Title: Cell surface proteome of primary human myeloma plasma cells (1 to 234 of 3510)

Primary myeloma plasma cells had the sugar chains on their surface glycoproteins gently oxidised and tagged with aminooxy-biotin. The tagged proteins were pulled down on streptavidin beads and digested with trypsin; this capture enriches proteins exposed at the plasma membrane rather than the whole cell. Multiple myeloma is a cancer of antibody-secreting plasma cells, and surface proteins such as CD38 are targets for antibody-based immunotherapy.

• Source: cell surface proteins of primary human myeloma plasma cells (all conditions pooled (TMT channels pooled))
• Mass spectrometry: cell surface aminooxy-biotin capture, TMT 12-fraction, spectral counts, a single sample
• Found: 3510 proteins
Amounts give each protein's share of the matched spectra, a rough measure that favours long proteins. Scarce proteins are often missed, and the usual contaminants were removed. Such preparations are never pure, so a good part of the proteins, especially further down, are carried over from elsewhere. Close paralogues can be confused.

• Amino acid transporter heavy chain SLC3A2 (SLC3A2) — 0.76%, usual location: apical cell membrane and cell membrane
• Sushi domain-containing protein 2 (SUSD2) — 0.73%, usual location: cell membrane
• ADP-ribosyl cyclase/cyclic ADP-ribose hydrolase 1 (CD38) — 0.57%, usual location: cell surface and membrane
• Neuroblast differentiation-associated protein AHNAK (AHNAK) — 0.55%, usual location: nucleus
• Endoplasmic reticulum chaperone BiP (HSPA5) — 0.53%, usual location: endoplasmic reticulum and melanosome
• Platelet endothelial cell adhesion molecule (PECAM1) — 0.51%, usual location: cell membrane and membrane raft
• Endoplasmin (HSP90B1) — 0.48%, usual location: endoplasmic reticulum and sarcoplasmic reticulum lumen
• Neural cell adhesion molecule 1 (NCAM1) — 0.47%, usual location: cell membrane and secreted
• Lymphocyte antigen 75 (LY75) — 0.46%, usual location: membrane
• DNA-dependent protein kinase catalytic subunit (PRKDC) — 0.45%, usual location: nucleus and nucleolus
• Intercellular adhesion molecule 3 (ICAM3) — 0.44%, usual location: membrane
• CD44 antigen (CD44) — 0.42%, usual location: cell membrane and cell projection
• HLA class I histocompatibility antigen, A alpha chain (HLA-A) — 0.42%, usual location: cell membrane and endoplasmic reticulum
• Cytoplasmic dynein 1 heavy chain 1 (DYNC1H1) — 0.41%, usual location: cytoplasm and cytoskeleton
• Cation-independent mannose-6-phosphate receptor (IGF2R) — 0.33%, usual location: Golgi and endosome membrane
• Hypoxia up-regulated protein 1 (HYOU1) — 0.33%, usual location: endoplasmic reticulum
• Talin-1 (TLN1) — 0.33%, usual location: cell projection and ruffle membrane
• Neutral amino acid transporter B(0) (SLC1A5) — 0.32%, usual location: cell membrane and melanosome
• Protein EVI2B (EVI2B) — 0.31%, usual location: membrane
• Adhesion G protein-coupled receptor E5 (ADGRE5) — 0.29%, usual location: cell membrane and secreted
• Ribosome-binding protein 1 (RRBP1) — 0.29%, usual location: endoplasmic reticulum
• Leukosialin (SPN) — 0.29%, usual location: membrane and cell projection
• Integrin beta-1 (ITGB1) — 0.29%, usual location: cell membrane and cell projection
• Insulin receptor (INSR) — 0.28%, usual location: cell membrane and late endosome
• CD48 antigen (CD48) — 0.28%, usual location: cell membrane and membrane raft
• NADPH oxidase 2 (CYBB) — 0.28%, usual location: cell membrane
• Leucyl-cystinyl aminopeptidase (LNPEP) — 0.27%, usual location: cell membrane and secreted
• Transferrin receptor protein 1 (TFRC) — 0.27%, usual location: cell membrane and melanosome
• Basigin (BSG) — 0.27%, usual location: melanosome and cell membrane
• Plexin-C1 (PLXNC1) — 0.26%, usual location: membrane
• E3 ubiquitin-protein ligase RNF213 (RNF213) — 0.25%, usual location: cytoplasm and cytosol
• Multidrug resistance-associated protein 1 (ABCC1) — 0.25%, usual location: cell membrane and basolateral cell membrane
• HLA class I histocompatibility antigen, B alpha chain (HLA-B) — 0.25%, usual location: cell membrane and endoplasmic reticulum
• Leukocyte surface antigen CD47 (CD47) — 0.24%, usual location: cell membrane
• Immunoglobulin heavy constant alpha 1 (IGHA1) — 0.24%, usual location: secreted and cell membrane
• Integrin alpha-4 (ITGA4) — 0.24%, usual location: membrane
• Intercellular adhesion molecule 1 (ICAM1) — 0.23%, usual location: membrane
• Golgi apparatus protein 1 (GLG1) — 0.23%, usual location: Golgi and cytoplasm
• Plectin (PLEC) — 0.22%, usual location: cytoplasm and cytoskeleton
• Utrophin (UTRN) — 0.22%, usual location: postsynaptic cell membrane and cytoplasm
• Receptor-type tyrosine-protein phosphatase C (PTPRC) — 0.21%, usual location: cell membrane and membrane raft
• Dipeptidase 1 (DPEP1) — 0.21%, usual location: apical cell membrane and cell projection
• Piezo-type mechanosensitive ion channel component 1 (PIEZO1) — 0.21%, usual location: endoplasmic reticulum and cell membrane
• Contactin-1 (CNTN1) — 0.21%, usual location: cell membrane
• Plexin-A1 (PLXNA1) — 0.21%, usual location: cell membrane
• Myosin-9 (MYH9) — 0.21%, usual location: cytoplasm and cytoskeleton
• Sodium/potassium-transporting ATPase subunit alpha-1 (ATP1A1) — 0.21%, usual location: cell membrane and basolateral cell membrane
• Thioredoxin domain-containing protein 5 (TXNDC5) — 0.21%, usual location: endoplasmic reticulum
• Semaphorin-4A (SEMA4A) — 0.21%, usual location: cell membrane
• E3 ubiquitin-protein ligase UBR4 (UBR4) — 0.2%, usual location: cytoplasm and cytoskeleton
• Dedicator of cytokinesis protein 2 (DOCK2) — 0.2%, usual location: endomembrane system and cytoplasm
• Receptor-type tyrosine-protein phosphatase alpha (PTPRA) — 0.2%, usual location: cell membrane and cell junction
• Solute carrier family 12 member 6 (SLC12A6) — 0.2%, usual location: cell membrane and basolateral cell membrane
• Cell adhesion molecule 1 (CADM1) — 0.19%, usual location: cell membrane and synapse
• CD166 antigen (ALCAM) — 0.19%, usual location: cell membrane and cell projection
• Immunoglobulin kappa constant (IGKC) — 0.19%, usual location: secreted and cell membrane
• Plexin-B2 (PLXNB2) — 0.19%, usual location: cell membrane
• Stalled ribosome sensor GCN1 (GCN1) — 0.18%, usual location: cytoplasm
• Dolichyl-diphosphooligosaccharide--protein glycosyltransferase subunit 1 (RPN1) — 0.18%, usual location: endoplasmic reticulum and melanosome
• Alpha-mannosidase 2 (MAN2A1) — 0.17%, usual location: Golgi
• Prolow-density lipoprotein receptor-related protein 1 (LRP1) — 0.17%, usual location: cell membrane and membrane
• Neogenin (NEO1) — 0.17%, usual location: cell membrane
• Integrin alpha-6 (ITGA6) — 0.16%, usual location: cell membrane
• Neutral amino acid transporter A (SLC1A4) — 0.16%, usual location: membrane and melanosome
• Receptor-type tyrosine-protein phosphatase gamma (PTPRG) — 0.16%, usual location: membrane
• Spectrin alpha chain, non-erythrocytic 1 (SPTAN1) — 0.16%, usual location: cytoplasm and cytoskeleton
• Mast/stem cell growth factor receptor Kit (KIT) — 0.16%, usual location: cell membrane and cytoplasm
• BOS complex subunit NOMO2 (NOMO2) — 0.15%, usual location: endoplasmic reticulum
• Solute carrier family 12 member 2 (SLC12A2) — 0.15%, usual location: basolateral cell membrane
• Cell surface hyaluronidase CEMIP2 (CEMIP2) — 0.15%, usual location: cell membrane
• Propionyl-CoA carboxylase beta chain, mitochondrial (PCCB) — 0.15%, usual location: mitochondrion
• Actin, cytoplasmic 1 (ACTB) — 0.15%, usual location: cytoplasm and cytoskeleton
• Immunoglobulin heavy constant gamma 4 (IGHG4) — 0.15%, usual location: secreted and cell membrane
• Protein mono-ADP-ribosyltransferase PARP14 (PARP14) — 0.14%, usual location: nucleus and cytoplasm
• Ubiquitin-ribosomal protein eS31 fusion protein (RPS27A) — 0.14%, usual location: cytoplasm and nucleus
• Intermembrane lipid transfer protein VPS13C (VPS13C) — 0.14%, usual location: mitochondrion and lipid droplet
• Leukocyte immunoglobulin-like receptor subfamily B member 1 (LILRB1) — 0.14%, usual location: cell membrane and secreted
• Filamin-A (FLNA) — 0.14%, usual location: cytoplasm and cell cortex
• Elongation factor 2 (EEF2) — 0.14%, usual location: cytoplasm and nucleus
• Sodium/potassium-transporting ATPase subunit beta-3 (ATP1B3) — 0.14%, usual location: apical cell membrane and basolateral cell membrane
• Integrin beta-7 (ITGB7) — 0.14%, usual location: cell membrane
• Guanine nucleotide-binding protein G(i) subunit alpha-2 (GNAI2) — 0.14%, usual location: cytoplasm and cytoskeleton
• Anion exchange protein 2 (SLC4A2) — 0.14%, usual location: apical cell membrane and basolateral cell membrane
• Ras GTPase-activating-like protein IQGAP1 (IQGAP1) — 0.14%, usual location: cell membrane and nucleus
• Periplakin (PPL) — 0.14%, usual location: cell junction and desmosome
• Anoctamin-6 (ANO6) — 0.13%, usual location: cell membrane
• Insulin-like growth factor 1 receptor (IGF1R) — 0.13%, usual location: cell membrane
• Leucine-rich PPR motif-containing protein, mitochondrial (LRPPRC) — 0.13%, usual location: mitochondrion and nucleus
• Vesicular integral-membrane protein VIP36 (LMAN2) — 0.13%, usual location: endoplasmic reticulum and Golgi
• Acetyl-CoA carboxylase 2 (ACACB) — 0.13%, usual location: mitochondrion
• Complement C4-A (C4A) — 0.13%, usual location: secreted and synapse
• Rho-associated protein kinase 1 (ROCK1) — 0.13%, usual location: cytoplasm and cytoskeleton
• SLAM family member 7 (SLAMF7) — 0.13%, usual location: membrane
• ATP-binding cassette sub-family C member 4 (ABCC4) — 0.13%, usual location: basolateral cell membrane and apical cell membrane
• Tyrosine-protein kinase transmembrane receptor ROR2 (ROR2) — 0.12%, usual location: cell membrane
• Protein disulfide-isomerase A4 (PDIA4) — 0.12%, usual location: endoplasmic reticulum and melanosome
• Transport and Golgi organization protein 1 homolog (MIA3) — 0.12%, usual location: endoplasmic reticulum
• Sarcoplasmic/endoplasmic reticulum calcium ATPase 2 (ATP2A2) — 0.12%, usual location: endoplasmic reticulum and sarcoplasmic reticulum membrane
• Tyrosine-protein kinase JAK1 (JAK1) — 0.12%, usual location: endomembrane system
• F-actin-uncapping protein LRRC16A (CARMIL1) — 0.12%, usual location: cytoplasm and cytoskeleton
• Protein disulfide-isomerase A3 (PDIA3) — 0.12%, usual location: endoplasmic reticulum and melanosome
• Neurofibromin (NF1) — 0.12%, usual location: nucleus and nucleolus
• Endothelin-converting enzyme 1 (ECE1) — 0.12%, usual location: cell membrane
• Elongation factor 1-alpha 1 (EEF1A1) — 0.12%, usual location: cytoplasm and nucleus
• Heat shock protein HSP 90-beta (HSP90AB1) — 0.12%, usual location: cytoplasm and melanosome
• T-lymphocyte surface antigen Ly-9 (LY9) — 0.11%, usual location: membrane and cell membrane
• 60 kDa heat shock protein, mitochondrial (HSPD1) — 0.11%, usual location: mitochondrion
• E3 ubiquitin-protein ligase HUWE1 (HUWE1) — 0.11%, usual location: cytoplasm and nucleus
• Formin-like protein 1 (FMNL1) — 0.11%, usual location: cytoplasm and cell membrane
• Dedicator of cytokinesis protein 11 (DOCK11) — 0.11%
• Cytoplasmic FMR1-interacting protein 1 (CYFIP1) — 0.11%, usual location: cytoplasm and perinuclear region
• HLA class I histocompatibility antigen, C alpha chain (HLA-C) — 0.11%, usual location: cell membrane and endoplasmic reticulum
• Integrin alpha-IIb (ITGA2B) — 0.11%, usual location: membrane
• Importin-5 (IPO5) — 0.11%, usual location: cytoplasm and nucleus
• Volume-regulated anion channel subunit LRRC8D (LRRC8D) — 0.11%, usual location: cell membrane and endoplasmic reticulum
• Complement decay-accelerating factor (CD55) — 0.11%, usual location: cell membrane and secreted
• Calnexin (CANX) — 0.11%, usual location: endoplasmic reticulum and mitochondrion
• Syndecan-1 (SDC1) — 0.11%, usual location: membrane and secreted
• Carboxypeptidase D (CPD) — 0.11%, usual location: cell membrane
• Mitochondrial 10-formyltetrahydrofolate dehydrogenase (ALDH1L2) — 0.11%, usual location: mitochondrion
• Receptor-type tyrosine-protein phosphatase F (PTPRF) — 0.11%, usual location: membrane
• Trifunctional enzyme subunit alpha, mitochondrial (HADHA) — 0.11%, usual location: mitochondrion
• Neutral alpha-glucosidase AB (GANAB) — 0.11%, usual location: endoplasmic reticulum and Golgi
• Nuclear pore membrane glycoprotein 210 (NUP210) — 0.11%, usual location: nucleus and nuclear pore complex
• DnaJ homolog subfamily C member 3 (DNAJC3) — 0.11%, usual location: endoplasmic reticulum
• Dolichyl-diphosphooligosaccharide--protein glycosyltransferase subunit STT3A (STT3A) — 0.11%, usual location: endoplasmic reticulum
• Transient receptor potential cation channel subfamily V member 2 (TRPV2) — 0.11%, usual location: cell membrane and cytoplasm
• Protein disulfide-isomerase (P4HB) — 0.1%, usual location: endoplasmic reticulum and melanosome
• Dedicator of cytokinesis protein 8 (DOCK8) — 0.1%, usual location: cytoplasm and cell membrane
• Clathrin heavy chain 1 (CLTC) — 0.1%, usual location: cytoplasmic vesicle membrane and membrane
• Integrin beta-3 (ITGB3) — 0.1%, usual location: cell membrane and cell projection
• Pyruvate kinase PKM (PKM) — 0.1%, usual location: cytoplasm and nucleus
• Interleukin-6 receptor subunit beta (IL6ST) — 0.1%, usual location: cell membrane and secreted
• Semaphorin-4D (SEMA4D) — 0.1%, usual location: cell membrane
• Heat shock cognate 71 kDa protein (HSPA8) — 0.1%, usual location: cytoplasm and melanosome
• Cell surface glycoprotein MUC18 (MCAM) — 0.1%, usual location: membrane
• Cullin-associated NEDD8-dissociated protein 1 (CAND1) — 0.1%, usual location: cytoplasm and nucleus
• Membrane cofactor protein (CD46) — 0.099%, usual location: cytoplasmic vesicle and secretory vesicle
• Moesin (MSN) — 0.099%, usual location: cell membrane and cytoplasm
• Bifunctional glutamate/proline--tRNA ligase (EPRS1) — 0.099%, usual location: cytoplasm and cytosol
• Thrombospondin-1 (THBS1) — 0.099%, usual location: secreted and cell surface
• Phosphatidylinositol 4-kinase alpha (PI4KA) — 0.097%, usual location: cytoplasm and cell membrane
• Fatty acid synthase (FASN) — 0.097%, usual location: cytoplasm and melanosome
• Transitional endoplasmic reticulum ATPase (VCP) — 0.097%, usual location: cytoplasm and cytosol
• Myotubularin-related protein 5 (SBF1) — 0.097%, usual location: cytoplasm and perinuclear region
• Dedicator of cytokinesis protein 10 (DOCK10) — 0.097%, usual location: nucleus and cytoplasm
• Protocadherin Fat 4 (FAT4) — 0.096%, usual location: membrane
• Probable ATP-dependent RNA helicase DDX46 (DDX46) — 0.096%, usual location: nucleus and cajal body
• Rho guanine nucleotide exchange factor 2 (ARHGEF2) — 0.094%, usual location: cytoplasm and cytoskeleton
• Dystroglycan 1 (DAG1) — 0.094%, usual location: secreted and extracellular space
• Endoplasmic reticulum aminopeptidase 1 (ERAP1) — 0.094%, usual location: endoplasmic reticulum
• Tubulin alpha-1A chain (TUBA1A) — 0.094%, usual location: cytoplasm and cytoskeleton
• Integrin beta-2 (ITGB2) — 0.093%, usual location: cell membrane and membrane raft
• Golgi-specific brefeldin A-resistance guanine nucleotide exchange factor 1 (GBF1) — 0.093%, usual location: Golgi and endoplasmic reticulum
• Sodium/potassium-transporting ATPase subunit beta-1 (ATP1B1) — 0.093%, usual location: cell membrane and apical cell membrane
• STE20-like serine/threonine-protein kinase (SLK) — 0.093%, usual location: cytoplasm
• Bridge-like lipid transfer protein family member 1 (BLTP1) — 0.093%, usual location: cell membrane and endoplasmic reticulum
• Isocitrate dehydrogenase [NADP], mitochondrial (IDH2) — 0.091%, usual location: mitochondrion
• Serine/threonine-protein kinase 10 (STK10) — 0.091%, usual location: cell membrane
• Choline transporter-like protein 1 (SLC44A1) — 0.091%, usual location: cell membrane and mitochondrion
• Annexin A2 (ANXA2) — 0.09%, usual location: secreted and extracellular space
• Golgi integral membrane protein 4 (GOLIM4) — 0.09%, usual location: Golgi and endosome membrane
• Contactin-5 (CNTN5) — 0.09%, usual location: cell membrane
• Stress-70 protein, mitochondrial (HSPA9) — 0.09%, usual location: mitochondrion and nucleus
• Disco-interacting protein 2 homolog B (DIP2B) — 0.09%, usual location: cell projection and dendrite
• Ras GTPase-activating-like protein IQGAP2 (IQGAP2) — 0.09%
• Spectrin beta chain, non-erythrocytic 1 (SPTBN1) — 0.088%, usual location: cytoplasm and cytoskeleton
• Envoplakin (EVPL) — 0.088%, usual location: cell junction and desmosome
• 1-phosphatidylinositol 4,5-bisphosphate phosphodiesterase gamma-2 (PLCG2) — 0.088%, usual location: membrane raft
• Poly [ADP-ribose] polymerase 1 (PARP1) — 0.088%, usual location: chromosome and nucleus
• Tumor necrosis factor receptor superfamily member 8 (TNFRSF8) — 0.086%, usual location: cell membrane and cytoplasm
• Alpha-enolase (ENO1) — 0.086%, usual location: cytoplasm and cell membrane
• Activated RNA polymerase II transcriptional coactivator p15 (SUB1) — 0.086%, usual location: nucleus
• Butyrophilin subfamily 3 member A3 (BTN3A3) — 0.086%, usual location: cell membrane
• CD59 glycoprotein (CD59) — 0.085%, usual location: cell membrane and secreted
• Glucosidase 2 subunit beta (PRKCSH) — 0.085%, usual location: endoplasmic reticulum
• Tubulin beta chain (TUBB) — 0.085%, usual location: cytoplasm and cytoskeleton
• Protein sel-1 homolog 1 (SEL1L) — 0.085%, usual location: endoplasmic reticulum
• Coatomer subunit beta (COPB1) — 0.085%, usual location: cytoplasm and Golgi
• Ras GTPase-activating protein 2 (RASA2) — 0.085%, usual location: cytoplasm and perinuclear region
• Metal transporter CNNM4 (CNNM4) — 0.083%, usual location: cell membrane
• Guanine nucleotide-binding protein subunit alpha-13 (GNA13) — 0.083%, usual location: cell membrane and melanosome
• Coatomer subunit alpha (COPA) — 0.083%, usual location: cytoplasm and Golgi
• CD109 antigen (CD109) — 0.083%, usual location: cell membrane
• Sodium/hydrogen exchanger 1 (SLC9A1) — 0.083%, usual location: cell membrane and basolateral cell membrane
• Glyceraldehyde-3-phosphate dehydrogenase (GAPDH) — 0.083%, usual location: cytoplasm and cytosol
• Elongation factor Tu, mitochondrial (TUFM) — 0.083%, usual location: mitochondrion
• Solute carrier family 2, facilitated glucose transporter member 5 (SLC2A5) — 0.083%, usual location: apical cell membrane and cell membrane
• Alanine--tRNA ligase, cytoplasmic (AARS1) — 0.083%, usual location: cytoplasm and nucleus
• Vigilin (HDLBP) — 0.082%, usual location: cytoplasm and nucleus
• UDP-glucose:glycoprotein glucosyltransferase 1 (UGGT1) — 0.082%, usual location: endoplasmic reticulum
• Zinc finger CCCH-type antiviral protein 1 (ZC3HAV1) — 0.082%, usual location: cytoplasm and nucleus
• Desmoglein-2 (DSG2) — 0.082%, usual location: cell membrane and cell junction
• Tyrosine-protein kinase JAK3 (JAK3) — 0.082%, usual location: endomembrane system and cytoplasm
• Prelamin-A/C (LMNA) — 0.082%, usual location: nucleus and nucleoplasm
• Glutathione hydrolase 1 proenzyme (GGT1) — 0.08%, usual location: cell membrane
• Butyrophilin subfamily 2 member A1 (BTN2A1) — 0.08%, usual location: membrane
• Rho GTPase-activating protein 45 (ARHGAP45) — 0.08%, usual location: cytoplasm and cell projection
• Teneurin-3 (TENM3) — 0.08%, usual location: cell membrane and cell projection
• Potassium voltage-gated channel subfamily A member 3 (KCNA3) — 0.079%, usual location: cell membrane and cytoplasm
• Integrin alpha-M (ITGAM) — 0.079%, usual location: cell membrane and membrane raft
• EH domain-binding protein 1-like protein 1 (EHBP1L1) — 0.079%, usual location: endosome
• ATP-dependent translocase ABCB1 (ABCB1) — 0.079%, usual location: cell membrane and apical cell membrane
• Eukaryotic translation initiation factor 4 gamma 1 (EIF4G1) — 0.079%, usual location: cytoplasm and nucleus
• Beta-glucuronidase (GUSB) — 0.079%, usual location: lysosome
• Slit homolog 2 protein (SLIT2) — 0.077%, usual location: secreted
• Annexin A6 (ANXA6) — 0.077%, usual location: cytoplasm and melanosome
• Junction plakoglobin (JUP) — 0.077%, usual location: cell junction and adherens junction
• Calpain-1 catalytic subunit (CAPN1) — 0.077%, usual location: cytoplasm and cell membrane
• Volume-regulated anion channel subunit LRRC8C (LRRC8C) — 0.077%, usual location: cell membrane and endoplasmic reticulum
• Microtubule-associated protein 4 (MAP4) — 0.077%, usual location: cytoplasm and cytoskeleton
• Proteasome adapter and scaffold protein ECM29 (ECPAS) — 0.077%, usual location: endoplasmic reticulum and endosome
• Serine/threonine-protein kinase mTOR (MTOR) — 0.077%, usual location: lysosome and endoplasmic reticulum
• Nucleoprotein TPR (TPR) — 0.077%, usual location: nucleus and nuclear pore complex
• Sodium bicarbonate cotransporter 3 (SLC4A7) — 0.077%, usual location: basolateral cell membrane and apical cell membrane
• Sulfhydryl oxidase 2 (QSOX2) — 0.075%, usual location: membrane and secreted
• Golgin subfamily B member 1 (GOLGB1) — 0.075%, usual location: Golgi
• Alpha-actinin-4 (ACTN4) — 0.075%, usual location: nucleus and cytoplasm
• Coatomer subunit gamma-1 (COPG1) — 0.075%, usual location: cytoplasm and Golgi
• Nck-associated protein 1-like (NCKAP1L) — 0.075%, usual location: cell membrane and cytoplasm
• Cytoskeleton-associated protein 5 (CKAP5) — 0.075%, usual location: cytoplasm and cytoskeleton
• Methylcrotonoyl-CoA carboxylase beta chain, mitochondrial (MCCC2) — 0.075%, usual location: mitochondrion
• Serotransferrin (TF) — 0.075%, usual location: secreted
• Cytoskeleton-associated protein 4 (CKAP4) — 0.075%, usual location: endoplasmic reticulum and cell membrane
• Solute carrier family 38 member 10 (SLC38A10) — 0.075%, usual location: membrane
• Receptor-type tyrosine-protein phosphatase zeta (PTPRZ1) — 0.075%, usual location: cell membrane and secreted
• Multifunctional protein CAD (CAD) — 0.075%, usual location: cytoplasm and nucleus
• Receptor-type tyrosine-protein phosphatase eta (PTPRJ) — 0.075%, usual location: cell membrane and cell projection
• Polyamine-transporting ATPase 13A3 (ATP13A3) — 0.074%, usual location: recycling endosome membrane and early endosome membrane
• Treacle protein (TCOF1) — 0.074%, usual location: nucleus and nucleolus
• Staphylococcal nuclease domain-containing protein 1 (SND1) — 0.074%, usual location: cytoplasm and nucleus
• Importin subunit beta-1 (KPNB1) — 0.074%, usual location: cytoplasm and nucleus
• Leukocyte immunoglobulin-like receptor subfamily B member 4 (LILRB4) — 0.074%, usual location: cell membrane
• Attractin (ATRN) — 0.074%, usual location: cell membrane and secreted

Known myeloma surface markers and targets rank highly, including CD38, NCAM1 (CD56) and CD48, alongside widely expressed surface proteins such as SLC3A2, CD44, CD47, the transferrin receptor and HLA class I chains. ER chaperones (BiP, endoplasmin, HYOU1) and very large intracellular proteins such as AHNAK, DNA-PKcs, dynein heavy chain and plectin also appear, reflecting carry-over in the pull-down. Values are each protein's share of all spectra, not amounts, and spectrum counts favour long proteins, so they are only a rough guide to abundance.